Title: MTAP (S-methyl-5'-thioadenosine phosphorylase), Macaca mulatta [F6RQL9]

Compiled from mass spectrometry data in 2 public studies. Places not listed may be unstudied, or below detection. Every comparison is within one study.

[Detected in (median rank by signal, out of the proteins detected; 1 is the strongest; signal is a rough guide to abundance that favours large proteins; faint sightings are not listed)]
  pancreas  no. 1300 of 5300 (1 study)
  uterus  no. 1500 of 4800 (1 study)
  thymus  no. 1800 of 6800 (1 study)
  fallopian tube  no. 1800 of 6400 (1 study)
  duodenum  no. 1800 of 5900 (1 study)
  spleen  no. 1900 of 6400 (1 study)
  stomach  no. 1900 of 6600 (1 study)
  ovary  no. 1600 of 4400 (1 study)
  adrenal gland  no. 2100 of 7100 (1 study)
  seminal plasma  no. 1000 of 1600 (1 study)
  pituitary gland  no. 2200 of 7200 (1 study)
  facial skin  no. 1600 of 3400 (1 study)
  kidney  no. 2100 of 5900 (1 study)
  hypothalamus  no. 2200 of 6100 (1 study)
  liver  no. 2000 of 4900 (1 study)
  lung  no. 2500 of 6200 (1 study)
  thyroid gland  no. 2500 of 5000 (1 study)
  femoral artery  no. 2200 of 3500 (1 study)
  aortic arch  no. 2800 of 4800 (1 study)
  supramarginal gyrus  no. 3700 of 6200 (1 study)
  superior temporal gyrus  no. 3800 of 6000 (1 study)